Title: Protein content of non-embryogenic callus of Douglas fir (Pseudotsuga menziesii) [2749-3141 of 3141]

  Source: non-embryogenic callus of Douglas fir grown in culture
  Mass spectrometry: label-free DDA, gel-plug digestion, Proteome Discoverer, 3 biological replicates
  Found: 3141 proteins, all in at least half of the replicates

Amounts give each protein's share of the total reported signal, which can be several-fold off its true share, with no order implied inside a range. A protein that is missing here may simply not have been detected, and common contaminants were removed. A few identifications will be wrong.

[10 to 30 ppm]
  K1HB_HUMAN
  KRHB5_HUMAN
  probable protein arginine N-methyltransferase 1 (PSME_00000033-RA)
  Plasma membrane (PSME_00000034-RA)
  psbP domain-containing protein 1, chloroplastic isoform X1 (PSME_00000102-RA)
  aldo-keto reductase family 4 member C9 (PSME_00000147-RA)
  ribosome biogenesis protein NSA1 (PSME_00000426-RA)
  beta-galactosidase 8 (PSME_00000673-RA)
  protein GDAP2 homolog (PSME_00002306-RA)
  double-stranded RNA-binding protein 1-like (PSME_00002310-RA)
  V-type proton ATPase subunit a3 (PSME_00002523-RA)
  hydroquinone glucosyltransferase-like (PSME_00002681-RA)
  5-methyltetrahydropteroyltriglutamate--homocysteine methyltransferase 1 (PSME_00002768-RA)
  UDP-glucose:glycoprotein glucosyltransferase-like (PSME_00003126-RA)
  pheophytinase, chloroplastic (PSME_00003233-RA)
  UDP-N-acetylglucosamine diphosphorylase 1 (PSME_00004443-RA)
  histone-lysine N-methyltransferase SUVR2 (PSME_00004826-RA)
  DNA replication licensing factor MCM7-like isoform X2 (PSME_00006615-RA)
  17.1 kDa class II heat shock protein-like (PSME_00008030-RA)
  ARM repeat superfamily protein isoform 1 (PSME_00008174-RA)
  probable pectinesterase/pectinesterase inhibitor 51 (PSME_00008316-RA)
  protein pleiotropic regulatory locus 1 (PSME_00009929-RA)
  alpha-glucan water dikinase, chloroplastic-like (PSME_00010361-RA)
  NHP2-like protein 1 isoform X2 (PSME_00011022-RA)
  probable pyridoxal biosynthesis protein PDX1 (PSME_00011509-RA)
  chorismate mutase 1, chloroplastic (PSME_00012578-RA)
  protein STRUBBELIG-RECEPTOR FAMILY 8 (PSME_00013252-RA)
  signal peptide peptidase 1-like (PSME_00013335-RA)
  vacuolar protein sorting-associated protein 4B-like (PSME_00015638-RA)
  probable histone H2A.2 (PSME_00015856-RA)
  alcohol dehydrogenase 3 (PSME_00016221-RA)
  ubiquinol oxidase 1a, mitochondrial-like (PSME_00016277-RA)
  PSME_00016490-RA
  peroxidase 41-like (PSME_00017414-RA)
  splicing factor U2af large subunit A isoform X3 (PSME_00017572-RA)
  carotenoid 9,10(9',10')-cleavage dioxygenase (PSME_00018733-RA)
  adipocyte plasma membrane-associated protein-like (PSME_00019617-RA)
  40S ribosomal protein S6 (PSME_00020471-RA)
  serine carboxypeptidase 1 (PSME_00021312-RA)
  methionine S-methyltransferase (PSME_00022498-RA)
  benzyl alcohol O-benzoyltransferase (PSME_00025152-RA)
  actin (PSME_00025231-RA)
  succinate dehydrogenase subunit 5, mitochondrial (PSME_00025915-RA)
  katanin p60 ATPase-containing subunit A1 (PSME_00026527-RA)
  translational activator GCN1 (PSME_00028415-RA)
  UPF0051 protein ABCI8, chloroplastic (PSME_00030537-RA)
  mitochondrial import inner membrane translocase subunit TIM44-2 (PSME_00032288-RA)
  serine/threonine-protein kinase 24 isoform X2 (PSME_00032646-RA)
  low-temperature-induced cysteine proteinase-like (PSME_00033017-RA)
  BSD domain-containing protein 1-like (PSME_00033328-RA)
  tubulin-folding cofactor E (PSME_00033377-RA)
  5-methyltetrahydropteroyltriglutamate--homocysteine methyltransferase (PSME_00034041-RA)
  Uncharacterized protein TCM_038232 (PSME_00034609-RA)
  ATP sulfurylase 2 (PSME_00035372-RA)
  2-methylene-furan-3-one reductase-like (PSME_00035477-RA)
  protein HHL1, chloroplastic-like isoform X2 (PSME_00035674-RA)
  protein EXORDIUM-like 1 (PSME_00036909-RA)
  Tetratricopeptide repeat protein 1 (PSME_00037712-RA)
  receptor-like protein kinase THESEUS 1 (PSME_00038375-RA)
  myelodysplasia-myeloid leukemia factor 1-interacting protein (PSME_00039878-RA)
  SEC12-like protein 1 (PSME_00040139-RA)
  zeaxanthin epoxidase, chloroplastic isoform X3 (PSME_00041528-RA)
  probable bifunctional riboflavin biosynthesis protein RIBA 1, chloroplastic (PSME_00041933-RA)
  4-coumarate--CoA ligase-like 10 (PSME_00044249-RA)
  protein LSM12 homolog A-like (PSME_00044760-RA)
  benzyl alcohol O-benzoyltransferase (PSME_00044839-RA)
  reticulocalbin-1 (PSME_00045596-RA)
  probable protein phosphatase 2C 44 (PSME_00046523-RA)
  non-specific lipid-transfer protein-like (PSME_00048225-RA)
  beta-amylase 1, chloroplastic (PSME_00048762-RA)
  peroxidase 40 (PSME_00048787-RA)
  60S ribosomal protein L3 (PSME_00049106-RA)
  low-temperature-induced 65 kDa protein-like (PSME_00049260-RA)
  desumoylating isopeptidase 1 (PSME_00049307-RA)
  germin-like protein 12-2 (PSME_00050468-RA)
  2-methyl-6-phytyl-1,4-hydroquinone methyltransferase, chloroplastic-like (PSME_00051235-RA)
  glutathione S-transferase U17-like (PSME_00052158-RA)
  dehydrin Rab18-like (PSME_00052565-RA)
  aspartic proteinase nepenthesin-1-like (PSME_00052836-RA)
  BAHD acyltransferase DCR (PSME_00054997-RA)
  delta(24)-sterol reductase (PSME_00055611-RA)

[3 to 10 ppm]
  K1H5_HUMAN
  probable leucine-rich repeat receptor-like protein kinase At1g35710 (PSME_00000155-RA)
  UDP-glucuronate 4-epimerase 3 (PSME_00000157-RA)
  ADP-ribosylation factor GTPase-activating protein AGD7 (PSME_00000179-RA)
  putative transcription elongation factor SPT5 homolog 1 (PSME_00000529-RA)
  clustered mitochondria protein-like isoform X2 (PSME_00000580-RA)
  nuclear-pore anchor isoform X2 (PSME_00000589-RA)
  coiled-coil domain-containing protein 25 (PSME_00001027-RA)
  alcohol dehydrogenase 1 (PSME_00001073-RA)
  porphobilinogen deaminase, chloroplastic-like isoform X3 (PSME_00001081-RA)
  arginine/serine-rich-splicing factor RSP41-like isoform X1 (PSME_00001274-RA)
  Raffinose synthase family protein isoform 3 (PSME_00001319-RA)
  PERQ amino acid-rich with GYF domain-containing protein 2, putative isoform 1 (PSME_00001596-RA)
  exocyst complex component EXO70A1 (PSME_00001632-RA)
  probable rhamnogalacturonate lyase B (PSME_00001722-RA)
  serine/threonine-protein kinase TNNI3K-like (PSME_00001836-RA)
  thiol protease aleurain-like (PSME_00001914-RA)
  uninformative (PSME_00002159-RA)
  glycogen phosphorylase 1-like (PSME_00002343-RA)
  4-hydroxy-3-methylbut-2-enyl diphosphate reductase, chloroplastic-like (PSME_00002410-RA)
  60S ribosomal export protein NMD3 (PSME_00002662-RA)
  L-ascorbate oxidase homolog (PSME_00002690-RA)
  P-loop containing nucleoside triphosphate hydrolases superfamily protein isoform 2 (PSME_00002804-RA)
  heparanase, putative (PSME_00002903-RA)
  transcription elongation factor SPT6 (PSME_00003063-RA)
  UDP-glucose:glycoprotein glucosyltransferase (PSME_00003125-RA)
  large subunit GTPase 1 homolog (PSME_00003251-RA)
  proline-rich receptor-like protein kinase PERK1 (PSME_00003315-RA)
  ER membrane protein complex subunit 1 (PSME_00003888-RA)
  PUTATIVE TYPE 1 MEMBRANE family protein (PSME_00003890-RA)
  protein argonaute 10, partial (PSME_00003897-RA)
  symplekin-like isoform X3 (PSME_00003901-RA)
  alanine:glyoxylate aminotransferase 2 family protein (PSME_00004026-RA)
  30S ribosomal protein S1, chloroplastic-like isoform X3 (PSME_00004027-RA)
  eukaryotic translation initiation factor 4G-like (PSME_00004165-RA)
  PSME_00004352-RA
  FRIGIDA-like protein 3 (PSME_00004401-RA)
  brefeldin A-inhibited guanine nucleotide-exchange protein 5 isoform X2 (PSME_00004672-RA)
  Haloacid dehalogenase-like hydrolase superfamily protein isoform 1 (PSME_00004842-RA)
  peroxidase 5 (PSME_00005111-RA)
  Peroxidase 5 (PSME_00005113-RA)
  transcription factor Pur-alpha 1-like isoform X1 (PSME_00005525-RA)
  alpha-galactosidase (PSME_00005678-RA)
  eukaryotic translation initiation factor 3 subunit J-like isoform X2 (PSME_00005897-RA)
  caleosin isoform X1 (PSME_00005983-RA)
  pectinesterase QRT1 (PSME_00006227-RA)
  Serine/threonine-protein kinase (PSME_00006290-RA)
  3-dehydrosphinganine reductase TSC10A-like (PSME_00006327-RA)
  conserved oligomeric Golgi complex subunit 3 (PSME_00006420-RA)
  suppressor of mec-8 and unc-52 protein homolog 1-like (PSME_00006448-RA)
  nucleolar and coiled-body phosphoprotein 1-like (PSME_00006462-RA)
  expansin A10 (PSME_00006586-RA)
  heat shock 70 kDa protein 14-like (PSME_00006659-RA)
  ubiquitin carboxyl-terminal hydrolase 13 isoform X1 (PSME_00006860-RA)
  N-alpha-acetyltransferase 15, NatA auxiliary subunit-like isoform X2 (PSME_00006922-RA)
  ras-related protein RABD1 (PSME_00006929-RA)
  caffeoyl-CoA O-methyltransferase (PSME_00006946-RA)
  autophagy-related protein 3 isoform X1 (PSME_00007160-RA)
  protein atypical group (PSME_00007730-RA)
  Alpha/beta-Hydrolases superfamily protein (PSME_00007768-RA)
  isocitrate lyase (PSME_00007869-RA)
  peroxidase 72 (PSME_00008667-RA)
  ATP-dependent DNA helicase 2 subunit KU80 (PSME_00009133-RA)
  probable glucan 1,3-alpha-glucosidase (PSME_00009246-RA)
  histone H2B (PSME_00009433-RA)
  protein TUNICAMYCIN INDUCED 1 (PSME_00009744-RA)
  zeaxanthin epoxidase, chloroplastic-like (PSME_00009806-RA)
  protein SUPPRESSOR OF GENE SILENCING 3 homolog (PSME_00010112-RA)
  phosphoenolpyruvate carboxykinase (PSME_00010306-RA)
  not_annotated (PSME_00010379-RA)
  peptidyl-prolyl cis-trans isomerase FKBP20-1 (PSME_00010397-RA)
  protein trichome birefringence-like 36 (PSME_00010598-RA)
  serine/threonine-protein phosphatase PP1 (PSME_00010686-RA)
  flap endonuclease-1, putative (PSME_00010698-RA)
  RING/U-box superfamily protein isoform 1 (PSME_00010794-RA)
  patellin-3-like isoform X1 (PSME_00010813-RA)
  acetolactate synthase 3, chloroplastic (PSME_00011131-RA)
  GDSL esterase/lipase At4g16230 (PSME_00011170-RA)
  putative serine carboxypeptidase-like 23 (PSME_00011309-RA)
  uncharacterized Rho GTPase-activating protein At5g61530 isoform X2 (PSME_00011313-RA)
  subtilisin-like protease isoform X1 (PSME_00011378-RA)
  50S ribosomal protein L5, chloroplastic (PSME_00011579-RA)
  Threonine aldolase 1 isoform 5 (PSME_00011847-RA)
  vesicle-associated protein 4-1 (PSME_00012234-RA)
  cysteine proteinase 15A (PSME_00012344-RA)
  ubiquitin fusion degradation protein 1 homolog isoform X2 (PSME_00012425-RA)
  ethanolamine-phosphate cytidylyltransferase (PSME_00012560-RA)
  bifunctional glutamate/proline--tRNA ligase-like isoform X2 (PSME_00012694-RA)
  photosystem II protein D2 (chloroplast) (PSME_00012989-RA)
  Coatomer subunit beta-1 (PSME_00013320-RA)
  zeatin O-glucosyltransferase-like (PSME_00013514-RA)
  BAG family molecular chaperone regulator 1 (PSME_00013572-RA)
  probable receptor-like protein kinase At1g67000 isoform X2 (PSME_00013700-RA)
  tubulin-folding cofactor D (PSME_00013739-RA)
  developmentally-regulated G-protein 3 (PSME_00013743-RA)
  chalcone synthase 1 (PSME_00013760-RA)
  L-ascorbate oxidase homolog (PSME_00013997-RA)
  protein transport protein Sec24-like At4g32640 isoform X2 (PSME_00013998-RA)
  probable carboxylesterase 15 (PSME_00014224-RA)
  topless-related protein 1 isoform X1 (PSME_00014297-RA)
  protein CYPRO4 (PSME_00014467-RA)
  ATP-dependent zinc metalloprotease FTSH 2, chloroplastic (PSME_00014507-RA)
  ribonuclease P protein subunit p25-like protein isoform X4 (PSME_00014839-RA)
  endoglucanase 3-like isoform X1 (PSME_00014943-RA)
  villin-3 (PSME_00015000-RA)
  GDSL esterase/lipase At5g45910 (PSME_00015268-RA)
  probable mannitol dehydrogenase isoform X2 (PSME_00015334-RA)
  coatomer subunit beta-1 (PSME_00015393-RA)
  Coatomer subunit beta-1 (PSME_00015395-RA)
  4-diphosphocytidyl-2-C-methyl-D-erythritol kinase, chloroplastic/chromoplastic-like (PSME_00015789-RA)
  serine/arginine-rich-splicing factor SR34 (PSME_00015867-RA)
  thioredoxin-like protein (PSME_00015869-RA)
  eukaryotic translation initiation factor 4G (PSME_00015903-RA)
  beta-amylase 1, chloroplastic (PSME_00015945-RA)
  FACT complex subunit SSRP1 (PSME_00015976-RA)
  PSME_00016489-RA
  bilirubin oxidase-like (PSME_00016578-RA)
  histone acetyltransferase HAC1 (PSME_00016862-RA)
  Uncharacterized protein isoform 2 (PSME_00017058-RA)
  asparagine synthetase (PSME_00017263-RA)
  actin-related protein 5 (PSME_00017532-RA)
  caffeic acid 3-O-methyltransferase-like (PSME_00017619-RA)
  DEAD-box ATP-dependent RNA helicase 20 (PSME_00017714-RA)
  caffeic acid 3-O-methyltransferase (PSME_00018015-RA)
  ankyrin repeat domain-containing protein 2 (PSME_00018097-RA)
  phosphatidate phosphatase LPIN2-like (PSME_00018133-RA)
  (DL)-glycerol-3-phosphatase 2 isoform X1 (PSME_00018556-RA)
  40S ribosomal protein S25-2-like (PSME_00018601-RA)
  BSD domain containing protein (PSME_00019120-RA)
  ribonucleoside-diphosphate reductase large subunit isoform X2 (PSME_00019285-RA)
  WEB family protein At3g02930, chloroplastic (PSME_00019300-RA)
  reticulon-like protein B1 (PSME_00019330-RA)
  endoribonuclease Dicer homolog 2a-like isoform X5 (PSME_00019846-RA)
  probable protein arginine N-methyltransferase 3 (PSME_00019910-RA)
  Stearoy-ACP desaturase (PSME_00019961-RA)
  SCY1-like protein 2 (PSME_00020165-RA)
  uridine kinase-like protein 1, chloroplastic (PSME_00020288-RA)
  probable protein phosphatase 2C 9 isoform X1 (PSME_00020528-RA)
  probable galactinol--sucrose galactosyltransferase 2 isoform X1 (PSME_00020650-RA)
  BAT2 domain-containing protein 1 (PSME_00021064-RA)
  E3 ubiquitin-protein ligase KEG-like isoform X2 (PSME_00021154-RA)
  serine carboxypeptidase 1 (PSME_00021543-RA)
  nucleotide binding protein, putative (PSME_00022143-RA)
  omega-hydroxypalmitate O-feruloyl transferase (PSME_00022329-RA)
  Bromo-adjacent domain-containing protein (PSME_00022637-RA)
  superkiller viralicidic activity 2-like 2 (PSME_00022970-RA)
  caffeoylshikimate esterase-like isoform X1 (PSME_00023630-RA)
  hyoscyamine 6-dioxygenase-like (PSME_00023641-RA)
  peptidyl-prolyl cis-trans isomerase CYP26-2, chloroplastic (PSME_00023785-RA)
  sucrose synthase 2 (PSME_00023872-RA)
  quinolinate synthase, chloroplastic (PSME_00024750-RA)
  abietadienol/abietadienal oxidase-like (PSME_00025038-RA)
  calcium-transporting ATPase 4, endoplasmic reticulum-type (PSME_00025607-RA)
  vacuolar protein sorting-associated protein 32 homolog 2-like (PSME_00025641-RA)
  50S ribosomal protein L11, chloroplastic isoform X2 (PSME_00025735-RA)
  dentin sialophosphoprotein-like isoform X3 (PSME_00025819-RA)
  protein IQ-DOMAIN 31-like (PSME_00026337-RA)
  S-adenosylmethionine synthase 5 (PSME_00026579-RA)
  Sucrose phosphate synthase 3F isoform 5 (PSME_00026747-RA)
  zinc finger CCCH domain-containing protein 55 isoform X2 (PSME_00026848-RA)
  beta-galactosidase 3 isoform X2 (PSME_00026931-RA)
  vacuolar-sorting receptor 1-like (PSME_00026983-RA)
  heat shock 22K family protein (PSME_00027243-RA)
  subtilisin-like protease SDD1-like (PSME_00027373-RA)
  protein MATERNALLY EXPRESSED GENE 5-like (PSME_00027427-RA)
  mitogen-activated protein kinase homolog NTF6 (PSME_00027505-RA)
  protein TIC 100 (PSME_00028350-RA)
  probable methyltransferase PMT26 (PSME_00028770-RA)
  zeaxanthin epoxidase, chloroplastic-like isoform X1 (PSME_00028832-RA)
  probable signal peptidase complex subunit 2 (PSME_00028919-RA)
  protein HOTHEAD-like (PSME_00029109-RA)
  probable linoleate 9S-lipoxygenase 5-like (PSME_00029135-RA)
  1-deoxy-D-xylulose 5-phosphate reductoisomerase, chloroplastic (PSME_00029358-RA)
  ATP synthase CF0 B chain (chloroplast) (PSME_00029562-RA)
  acid phosphatase 1-like (PSME_00029857-RA)
  naringenin,2-oxoglutarate 3-dioxygenase-like (PSME_00030103-RA)
  uridine-cytidine kinase C (PSME_00030178-RA)
  intron-binding protein aquarius isoform X1 (PSME_00030246-RA)
  long chain acyl-CoA synthetase 1 isoform X1 (PSME_00030532-RA)
  not_annotated (PSME_00030653-RA)
  Nuclear transport factor 2 (NTF2) family protein (PSME_00030911-RA)
  uncharacterized oxidoreductase At1g06690, chloroplastic (PSME_00030926-RA)
  RNA-binding protein CP29B, chloroplastic (PSME_00030979-RA)
  probable acyl-CoA dehydrogenase IBR3 (PSME_00030982-RA)
  U3 small nucleolar RNA-associated protein 18 homolog (PSME_00031431-RA)
  Zinc finger and BTB domain-containing protein 11 isoform 2, partial (PSME_00031767-RA)
  12-oxophytodienoate reductase 2-like isoform X2 (PSME_00032225-RA)
  neutral alpha-glucosidase C-like (PSME_00032385-RA)
  CCR4-NOT transcription complex subunit 1-like isoform X3 (PSME_00032499-RA)
  60S ribosomal protein L36-2-like (PSME_00032528-RA)
  peroxidase 4-like (PSME_00033380-RA)
  serine carboxypeptidase-like 27 (PSME_00033735-RA)
  aspartic proteinase nepenthesin-2 (PSME_00033945-RA)
  yth domain-containing protein, putative (PSME_00034306-RA)
  glucan endo-1,3-beta-glucosidase 11-like isoform X1 (PSME_00034311-RA)
  ribosomal protein S8 (chloroplast) (PSME_00034559-RA)
  probable methyltransferase PMT17 isoform X1 (PSME_00034626-RA)
  PSME_00036456-RA
  protein EXORDIUM-like 2 (PSME_00036911-RA)
  not_annotated (PSME_00036991-RA)
  not_annotated (PSME_00036992-RA)
  VHS domain-containing protein At3g16270 isoform X1 (PSME_00037495-RA)
  adipocyte plasma membrane-associated protein-like (PSME_00037866-RA)
  heat shock 22 kDa protein, mitochondrial isoform X1 (PSME_00037977-RA)
  mitochondrial carnitine/acylcarnitine carrier-like protein (PSME_00038130-RA)
  gamma-D-glutamyl-meso-diaminopimelate peptidase (PSME_00038197-RA)
  chloride conductance regulatory protein ICln (PSME_00038428-RA)
  1-aminocyclopropane-1-carboxylate oxidase 3 (PSME_00039022-RA)
  UDP-glycosyltransferase 85A2-like (PSME_00039344-RA)
  ribulose-1,5 bisphosphate carboxylase/oxygenase large subunit N-methyltransferase, chloroplastic (PSME_00039623-RA)
  conserved oligomeric Golgi complex subunit 5 (PSME_00039717-RA)
  1-aminocyclopropane-1-carboxylate oxidase 5-like (PSME_00039780-RA)
  DNA-binding protein DDB_G0278111-like isoform X2 (PSME_00039816-RA)
  translation initiation factor eIF-2B subunit delta (PSME_00039947-RA)
  caleosin isoform X1 (PSME_00040104-RA)
  ATP-dependent RNA helicase-like protein DB10 (PSME_00040415-RA)
  nucleolar protein 56-like (PSME_00040484-RA)
  UDP-glycosyltransferase 74F1-like (PSME_00040978-RA)
  cell division protein FtsZ homolog 2-2, chloroplastic (PSME_00041032-RA)
  Glycerol-3-phosphate acyltransferase 6 (PSME_00041112-RA)
  shikimate O-hydroxycinnamoyltransferase-like (PSME_00041404-RA)
  annexin D1 (PSME_00041425-RA)
  UDP-glycosyltransferase 74F2-like (PSME_00041450-RA)
  short-chain dehydrogenase reductase 2a-like (PSME_00042093-RA)
  fibrous sheath CABYR-binding protein-like isoform X2 (PSME_00042476-RA)
  uninformative (PSME_00042516-RA)
  dehydration-responsive protein RD22-like (PSME_00042678-RA)
  photosystem I reaction center subunit XI, chloroplastic (PSME_00042744-RA)
  isoflavone reductase-like protein (PSME_00042893-RA)
  FAS-associated factor 2 (PSME_00042934-RA)
  12-oxophytodienoate reductase 2-like isoform X1 (PSME_00043045-RA)
  ADP,ATP carrier protein 2, chloroplastic (PSME_00043997-RA)
  feruloyl CoA ortho-hydroxylase 2-like (PSME_00044121-RA)
  non-specific phospholipase C4 isoform X2 (PSME_00044127-RA)
  peroxidase 5 (PSME_00044298-RA)
  palmitoyl-acyl carrier protein thioesterase, chloroplastic (PSME_00044349-RA)
  protein COBRA-like isoform X1 (PSME_00044523-RA)
  pathogen-related protein (PSME_00045239-RA)
  glycogen phosphorylase 1 (PSME_00045246-RA)
  maturation protein PM3 (PSME_00047366-RA)
  ubiquitin-conjugating enzyme E2 27 isoform X1 (PSME_00047697-RA)
  protein HOTHEAD-like isoform X1 (PSME_00047795-RA)
  probable serine/threonine-protein kinase mps1 (PSME_00048048-RA)
  histone deacetylase 19 (PSME_00048616-RA)
  probable polyamine oxidase 5 (PSME_00048731-RA)
  Chloroplastic lipocalin (PSME_00049132-RA)
  peroxidase 4-like (PSME_00049328-RA)
  protein HOTHEAD-like (PSME_00050139-RA)
  Uncharacterized oxidoreductase (PSME_00050230-RA)
  albumin-2 protein (PSME_00051057-RA)
  hydroquinone glucosyltransferase-like (PSME_00052011-RA)
  non-specific phospholipase C4 isoform X1 (PSME_00052033-RA)
  flavonol synthase/flavanone 3-hydroxylase-like (PSME_00052133-RA)
  (RS)-norcoclaurine 6-O-methyltransferase (PSME_00052789-RA)
  not_annotated (PSME_00052811-RA)
  17.6 kDa class I heat shock protein-like (PSME_00053179-RA)
  Nitroreductase family protein isoform 1 (PSME_00053391-RA)
  aspartic proteinase nepenthesin-2-like (PSME_00053525-RA)
  17.6 kDa class I heat shock protein 2-like (PSME_00053539-RA)
  not_annotated (PSME_00053936-RA)
  phytoene dehydrogenase, chloroplastic/chromoplastic-like isoform X1 (PSME_00054095-RA)
  glutathione S-transferase U17-like (PSME_00054190-RA)
  polygalacturonase-1 non-catalytic subunit beta-like (PSME_00054191-RA)
  Heterodimeric geranylgeranyl pyrophosphate synthase small subunit (PSME_00054504-RA)
  benzyl alcohol O-benzoyltransferase-like (PSME_00054702-RA)
  UDP-glycosyltransferase 74E1 (PSME_00054944-RA)
  not_annotated (PSME_00055208-RA)
  glutathione S-transferase U17-like (PSME_00055362-RA)
  dihydropyrimidinase (PSME_00055465-RA)
  cytochrome P450 76C1 (PSME_00055484-RA)
  small heat shock protein, chloroplastic-like (PSME_00055648-RA)
  17.4 kDa class III heat shock protein (PSME_00055729-RA)
  SWI/SNF complex component SNF12 homolog (PSME_00055851-RA)
  BAHD acyltransferase DCR (PSME_00056043-RA)
  arogenate dehydratase/prephenate dehydratase 6, chloroplastic-like (PSME_00056615-RA)

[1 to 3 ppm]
  pyridoxal biosynthesis protein PDX2 (PSME_00000113-RA)
  vacuolar-processing enzyme (PSME_00000557-RA)
  isoflavone reductase homolog (PSME_00001513-RA)
  lactoylglutathione lyase (PSME_00002360-RA)
  beta-glucosidase 13 isoform X2 (PSME_00002987-RA)
  Cytochrome P450 76C4 (PSME_00004953-RA)
  proteinaceous RNase P 1, chloroplastic/mitochondrial-like (PSME_00005312-RA)
  putative chromatin-remodeling complex ATPase chain (PSME_00005765-RA)
  LOW QUALITY PROTEIN: elongation factor Tu GTP-binding domain-containing protein 1 (PSME_00011285-RA)
  kinesin-13A (PSME_00012184-RA)
  DNA-directed RNA polymerase V subunit 1 (PSME_00013813-RA)
  probable LRR receptor-like serine/threonine-protein kinase At5g48740-like isoform X1 (PSME_00016529-RA)
  remodeling and spacing factor 1 isoform X1 (PSME_00018260-RA)
  U3 small nucleolar RNA-associated protein 15 homolog (PSME_00018509-RA)
  expansin-B16-like (PSME_00019788-RA)
  Uncharacterized protein TCM_040556 (PSME_00021451-RA)
  uncharacterized acetyltransferase At3g50280-like (PSME_00025131-RA)
  ERAD-associated E3 ubiquitin-protein ligase component HRD3A (PSME_00026655-RA)
  retinol dehydrogenase 12-like isoform X1 (PSME_00029181-RA)
  LOW QUALITY PROTEIN: AMP deaminase (PSME_00029755-RA)
  brefeldin A-inhibited guanine nucleotide-exchange protein 2 (PSME_00031685-RA)
  probable pectinesterase/pectinesterase inhibitor 34 (PSME_00033188-RA)
  glycine-rich RNA-binding protein 6, mitochondrial (PSME_00033320-RA)
  not_annotated (PSME_00034295-RA)
  U3 small nucleolar RNA-interacting protein 2-like (PSME_00034555-RA)
  bifunctional epoxide hydrolase 2-like (PSME_00040173-RA)
  Reticulata-related 1 isoform 1 (PSME_00040976-RA)
  UDP-glycosyltransferase 74E1 (PSME_00041937-RA)
  chlorophyll a-b binding protein, chloroplastic (PSME_00044304-RA)
  ABC transporter F family member 4-like (PSME_00045612-RA)
  probable xyloglucan endotransglucosylase/hydrolase protein 10 (PSME_00049876-RA)
  60S acidic ribosomal protein P2A-like (PSME_00050387-RA)
  UDP-glucosyl transferase 73C3 (PSME_00051095-RA)
  LOW QUALITY PROTEIN: U5 small nuclear ribonucleoprotein 200 kDa helicase-like (PSME_00051380-RA)
  ABA-inducible protein PHV A1-like (PSME_00053853-RA)
  uninformative (PSME_00054060-RA)
  aspartic proteinase nepenthesin-2-like (PSME_00056534-RA)